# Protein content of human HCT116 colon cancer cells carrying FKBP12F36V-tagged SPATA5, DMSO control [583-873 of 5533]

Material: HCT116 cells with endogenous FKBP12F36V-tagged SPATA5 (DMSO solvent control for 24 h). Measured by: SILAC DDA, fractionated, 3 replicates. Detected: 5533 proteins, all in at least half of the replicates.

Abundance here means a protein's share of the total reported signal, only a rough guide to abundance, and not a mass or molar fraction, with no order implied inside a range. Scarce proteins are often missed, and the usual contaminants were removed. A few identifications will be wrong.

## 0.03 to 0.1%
gene	name
ADAR	Double-stranded RNA-specific adenosine deaminase
AFG3L2	Mitochondrial inner membrane m-AAA protease component AFG3L2
BCAP31	B-cell receptor-associated protein 31
BOP1	Ribosome biogenesis protein BOP1
BUB3	Mitotic checkpoint protein BUB3
CAPN1	Calpain-1 catalytic subunit
CAPN2	Calpain-2 catalytic subunit
CDC42	Cell division control protein 42 homolog
CDC5L	Cell division cycle 5-like protein
CKAP5	Cytoskeleton-associated protein 5
COX5A	Cytochrome c oxidase subunit 5A, mitochondrial
CTNNB1	Catenin beta-1
DDX1	ATP-dependent RNA helicase DDX1
DDX24	ATP-dependent RNA helicase DDX24
DDX42	ATP-dependent RNA helicase DDX42
DKC1	H/ACA ribonucleoprotein complex subunit DKC1
DSG2	Desmoglein-2
EBNA1BP2	Probable rRNA-processing protein EBP2
EIF2S2	Eukaryotic translation initiation factor 2 subunit 2
EIF3D	Eukaryotic translation initiation factor 3 subunit D
EIF3H	Eukaryotic translation initiation factor 3 subunit H
EIF3I	Eukaryotic translation initiation factor 3 subunit I
FARSA	Phenylalanine--tRNA ligase alpha subunit
FKBP1A	Peptidyl-prolyl cis-trans isomerase FKBP1A
GLG1	Golgi apparatus protein 1
GNL3	Guanine nucleotide-binding protein-like 3
GRHPR	Glyoxylate reductase/hydroxypyruvate reductase
IPO4	Importin-4
KTN1	Kinectin
LGALS1	Galectin-1
LYAR	Cell growth-regulating nucleolar protein
MTHFD1L	Monofunctional C1-tetrahydrofolate synthase, mitochondrial
MYL6	Myosin light polypeptide 6
NSF	Vesicle-fusing ATPase
NUDT21	Cleavage and polyadenylation specificity factor subunit 5
OCIAD1	OCIA domain-containing protein 1
PAFAH1B3	Platelet-activating factor acetylhydrolase IB subunit alpha1
PDP1	[Pyruvate dehydrogenase [acetyl-transferring]]-phosphatase 1, mitochondrial
PGRMC1	Membrane-associated progesterone receptor component 1
PLS3	Plastin-3
PNN	Pinin
PRMT5	Protein arginine N-methyltransferase 5
PRPF19	Pre-mRNA-processing factor 19
PSAP	Prosaposin
PSMA3	Proteasome subunit alpha type-3
PSMA5	Proteasome subunit alpha type-5
PSMB2	Proteasome subunit beta type-2
PSMB5	Proteasome subunit beta type-5
PSMD7	26S proteasome non-ATPase regulatory subunit 7
PSME3	Proteasome activator complex subunit 3
RAB7A	Ras-related protein Rab-7a
RBM25	RNA-binding protein 25
RHOA	Transforming protein RhoA
RNH1	Ribonuclease inhibitor
RPL34	Large ribosomal subunit protein eL34
RPL35	Large ribosomal subunit protein uL29
RPS27L	Ribosomal protein eS27-like
RPS29	Small ribosomal subunit protein uS14
RRP12	RRP12-like protein
SARS1	Serine--tRNA ligase, cytoplasmic
SEPTIN7	Septin-7
SERPINB5	Serpin B5
SLC1A5	Neutral amino acid transporter B(0)
SLIRP	SRA stem-loop-interacting RNA-binding protein, mitochondrial
SNRPA	U1 small nuclear ribonucleoprotein A
SRRM1	Serine/arginine repetitive matrix protein 1
SSBP1	Single-stranded DNA-binding protein, mitochondrial
TAF15	TATA-binding protein-associated factor 2N
TAGLN2	Transgelin-2
TES	Testin
TIMM44	Mitochondrial import inner membrane translocase subunit TIM44
TPM2	Beta tropomyosin isoform
TPM4	Tropomyosin alpha-4 chain
TRIM25	E3 ubiquitin/ISG15 ligase TRIM25
TRMT112	Multifunctional methyltransferase subunit TRM112-like protein
TUBA1B	Tubulin alpha-1B chain
UPF1	Regulator of nonsense transcripts 1
UQCRC2	Cytochrome b-c1 complex subunit 2, mitochondrial
XPO1	Exportin-1
YWHAB	14-3-3 protein beta/alpha
YWHAH	14-3-3 protein eta

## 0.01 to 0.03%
gene	protein name
AATF	Protein AATF
ABHD14B	Putative protein-lysine deacylase ABHD14B
ACO1	Cytoplasmic aconitate hydratase
ACOT7	Cytosolic acyl coenzyme A thioester hydrolase
ACTR3	Actin-related protein 3
ADSL	Adenylosuccinate lyase
AGPS	Alkyldihydroxyacetonephosphate synthase, peroxisomal
AIMP1	Aminoacyl tRNA synthase complex-interacting multifunctional protein 1
AIMP2	Aminoacyl tRNA synthase complex-interacting multifunctional protein 2
ALDH1A3	Retinaldehyde dehydrogenase 3
ANXA7	Annexin A7
AP2B1	AP-2 complex subunit beta
APEH	Acylamino-acid-releasing enzyme
API5	Apoptosis inhibitor 5
ARCN1	Coatomer subunit delta
ATP6V1A	V-type proton ATPase catalytic subunit A
BAZ1A	Bromodomain adjacent to zinc finger domain protein 1A
BAZ1B	Tyrosine-protein kinase BAZ1B
BZW2	eIF5-mimic protein 1
CA2	Carbonic anhydrase 2
CAPZA1	F-actin-capping protein subunit alpha-1
CAPZB	F-actin-capping protein subunit beta
CARS1	Cysteine--tRNA ligase, cytoplasmic
CAST	Calpastatin
CAVIN1	Caveolae-associated protein 1
CCDC47	PAT complex subunit CCDC47
CD9	CD9 antigen
CDK11B	Cyclin-dependent kinase 11B
CDV3	Protein CDV3 homolog
CHCHD3	MICOS complex subunit MIC19
CKAP4	Cytoskeleton-associated protein 4
CLTA	Clathrin light chain A
COPS4	COP9 signalosome complex subunit 4
CORO1B	Coronin-1B
COX5B	Cytochrome c oxidase subunit 5B, mitochondrial
COX6C	Cytochrome c oxidase subunit 6C
CPSF6	Cleavage and polyadenylation specificity factor subunit 6
CSDE1	Cold shock domain-containing protein E1
CYB5R3	NADH-cytochrome b5 reductase 3
DBI	Acyl-CoA-binding protein
DCTN1	Dynactin subunit 1
DCTN2	Dynactin subunit 2
DDOST	Dolichyl-diphosphooligosaccharide--protein glycosyltransferase 48 kDa subunit
DDX39B	Spliceosome RNA helicase DDX39B
DDX47	Probable ATP-dependent RNA helicase DDX47
DDX6	Probable ATP-dependent RNA helicase DDX6
DIAPH1	Protein diaphanous homolog 1
DLST	Dihydrolipoyllysine-residue succinyltransferase component of 2-oxoglutarate dehydrogenase complex, mitochondrial
DNAJC7	DnaJ homolog subfamily C member 7
DNAJC8	DnaJ homolog subfamily C member 8
DNM1L	Dynamin-1-like protein
DNM2	Dynamin-2
DNMT1	DNA (cytosine-5)-methyltransferase 1
DPP3	Dipeptidyl peptidase 3
DUT	Deoxyuridine 5'-triphosphate nucleotidohydrolase, mitochondrial
EFHD2	EF-hand domain-containing protein D2
EHD1	EH domain-containing protein 1
EHD4	EH domain-containing protein 4
EIF3M	Eukaryotic translation initiation factor 3 subunit M
EIF4E	Eukaryotic translation initiation factor 4E
EIF5	Eukaryotic translation initiation factor 5
ELAC2	Zinc phosphodiesterase ELAC protein 2
ELOB	Elongin-B
ELOC	Elongin-C
EPCAM	Epithelial cell adhesion molecule
EPS8L2	Epidermal growth factor receptor kinase substrate 8-like protein 2
ERH	Enhancer of rudimentary homolog
ESD	S-formylglutathione hydrolase
FKBP3	Peptidyl-prolyl cis-trans isomerase FKBP3
FTH1	Ferritin heavy chain
FUBP3	Far upstream element-binding protein 3
FXR1	RNA-binding protein FXR1
G3BP2	Ras GTPase-activating protein-binding protein 2
GATD3	Glutamine amidotransferase class 1 domain containing 3
GDF15	Growth/differentiation factor 15
GEMIN5	Gem-associated protein 5
GET3	ATPase GET3
GNL2	Nucleolar GTP-binding protein 2
GSN	Gelsolin
GSPT1	Eukaryotic peptide chain release factor GTP-binding subunit ERF3A
HCFC1	Host cell factor 1
HEATR1	HEAT repeat-containing protein 1
HNRNPDL	Heterogeneous nuclear ribonucleoprotein D-like
HNRNPUL1	Heterogeneous nuclear ribonucleoprotein U-like protein 1
HNRNPUL2	Heterogeneous nuclear ribonucleoprotein U-like protein 2
HP1BP3	Heterochromatin protein 1-binding protein 3
HPRT1	Hypoxanthine-guanine phosphoribosyltransferase
HSD17B10	3-hydroxyacyl-CoA dehydrogenase type-2
HSD17B4	Peroxisomal multifunctional enzyme type 2
IDE	Insulin-degrading enzyme
ITGA3	Integrin alpha-3
JPT1	Jupiter microtubule associated homolog 1
LAD1	Ladinin-1
LIMA1	LIM domain and actin-binding protein 1
LRBA	Lipopolysaccharide-responsive and beige-like anchor protein
LYPLA2	Acyl-protein thioesterase 2
MAP1B	Microtubule-associated protein 1B
METAP1	Methionine aminopeptidase 1
METAP2	Methionine aminopeptidase 2
MISP	Mitotic interactor and substrate of PLK1
MTA2	Metastasis-associated protein MTA2
MTDH	Protein LYRIC
MTHFD2	Bifunctional methylenetetrahydrofolate dehydrogenase/cyclohydrolase, mitochondrial
MYG1	MYG1 exonuclease
MYH10	Myosin-10
MYH14	Myosin-14
NACA	Nascent polypeptide-associated complex subunit alpha
NAMPT	Nicotinamide phosphoribosyltransferase
NDUFS3	NADH dehydrogenase [ubiquinone] iron-sulfur protein 3, mitochondrial
NIBAN2	Protein Niban 2
NOC3L	Nucleolar complex protein 3 homolog
NPLOC4	Nuclear protein localization protein 4 homolog
NQO1	NAD(P)H dehydrogenase [quinone] 1
NSFL1C	NSFL1 cofactor p47
NUDT5	ADP-sugar pyrophosphatase
NUTF2	Nuclear transport factor 2
PAFAH1B2	Platelet-activating factor acetylhydrolase IB subunit alpha2
PALLD	Palladin
PCMT1	Protein-L-isoaspartate(D-aspartate) O-methyltransferase
PDCD5	Programmed cell death protein 5
PDHB	Pyruvate dehydrogenase E1 component subunit beta, mitochondrial
PDS5A	Sister chromatid cohesion protein PDS5 homolog A
PEDS1-UBE2V1	HCG2044781
PES1	Pescadillo homolog
PFAS	Phosphoribosylformylglycinamidine synthase
PFDN2	Prefoldin subunit 2
PFKL	ATP-dependent 6-phosphofructokinase, liver type
PFKM	ATP-dependent 6-phosphofructokinase, muscle type
PGAM5	Serine/threonine-protein phosphatase PGAM5, mitochondrial
PKP3	Plakophilin-3
PMPCA	Mitochondrial-processing peptidase subunit alpha
PPAT	Amidophosphoribosyltransferase
PPID	Peptidyl-prolyl cis-trans isomerase D
PPIF	Peptidyl-prolyl cis-trans isomerase F, mitochondrial
PPL	Periplakin
PPP2CB	Serine/threonine-protein phosphatase 2A catalytic subunit beta isoform
PPP6R2	Serine/threonine-protein phosphatase 6 regulatory subunit 2
PRKAR1A	cAMP-dependent protein kinase type I-alpha regulatory subunit
PRPF3	U4/U6 small nuclear ribonucleoprotein Prp3
PRRC2C	Protein PRRC2C
PSIP1	PC4 and SFRS1-interacting protein
PSMA2	Proteasome subunit alpha type-2
PSMA4	Proteasome subunit alpha type-4
PYGB	Glycogen phosphorylase, brain form
RANBP1	Ran-specific GTPase-activating protein
RBM4	RNA-binding protein 4
RBM8A	RNA-binding protein 8A
RCC2	Protein RCC2
RFC4	Replication factor C subunit 4
RNPEP	Aminopeptidase B
RPA1	Replication protein A 70 kDa DNA-binding subunit
RPL22L1	Ribosomal protein eL22-like
RPL30	Large ribosomal subunit protein eL30
RPL35A	Large ribosomal subunit protein eL33
RPN2	Dolichyl-diphosphooligosaccharide--protein glycosyltransferase subunit 2
RPS26/RPS26P11	Small ribosomal subunit protein eS26
RPS27	Small ribosomal subunit protein eS27
RPS8	Small ribosomal subunit protein eS8
RRP1	Ribosomal RNA processing protein 1 homolog A
RRS1	Ribosome biogenesis regulatory protein homolog
RTN4	Reticulon-4
RTRAF	RNA transcription, translation and transport factor protein
S100A10	Protein S100-A10
SART1	U4/U6.U5 tri-snRNP-associated protein 1
SDHA	Succinate dehydrogenase [ubiquinone] flavoprotein subunit, mitochondrial
SEC23IP	SEC23-interacting protein
SEPTIN11	Septin-11
SFXN1	Sideroflexin-1
SKP1	S-phase kinase-associated protein 1
SMARCA5	SWI/SNF-related matrix-associated actin-dependent regulator of chromatin subfamily A member 5
SMC1A	Structural maintenance of chromosomes protein 1A
SMC3	Structural maintenance of chromosomes protein 3
SNRPD3	Small nuclear ribonucleoprotein Sm D3
SNRPE	Small nuclear ribonucleoprotein E
SOD2	Superoxide dismutase [Mn], mitochondrial
SRP68	Signal recognition particle subunit SRP68
SRP9	Signal recognition particle 9 kDa protein
SRSF11	Serine/arginine-rich splicing factor 11
SRSF9	Serine/arginine-rich splicing factor 9
SUB1	Activated RNA polymerase II transcriptional coactivator p15
TBL3	Transducin beta-like protein 3
TCEA1	Transcription elongation factor A protein 1
THOP1	Thimet oligopeptidase
TJP1	Tight junction protein 1
TMOD3	Tropomodulin-3
TNPO1	Transportin-1
TOMM34	Mitochondrial import receptor subunit TOM34
TOP2A	DNA topoisomerase 2-alpha
TPD52	Tumor protein D52
TRA2B	Transformer-2 protein homolog beta
TRMT10C	tRNA methyltransferase 10 homolog C
TSN	Translin
TUBB3	Tubulin beta-3 chain
TWF2	Twinfilin-2
TXNL1	Thioredoxin-like protein 1
U2AF1	Splicing factor U2AF 35 kDa subunit
UBA6	Ubiquitin-like modifier-activating enzyme 6
UBE2I	SUMO-conjugating enzyme UBC9
UBE2M	NEDD8-conjugating enzyme Ubc12
UGDH	UDP-glucose 6-dehydrogenase
UNC45A	Protein unc-45 homolog A
UQCRH/UQCRHL	Cytochrome b-c1 complex subunit 6, mitochondrial
USP10	Ubiquitin carboxyl-terminal hydrolase 10
USP7	Ubiquitin carboxyl-terminal hydrolase 7
UTP14A	U3 small nucleolar RNA-associated protein 14 homolog A
VASP	Vasodilator-stimulated phosphoprotein
VAT1	Synaptic vesicle membrane protein VAT-1 homolog
VPS35	Vacuolar protein sorting-associated protein 35
WDR43	WD repeat-containing protein 43
XRN2	5'-3' exoribonuclease 2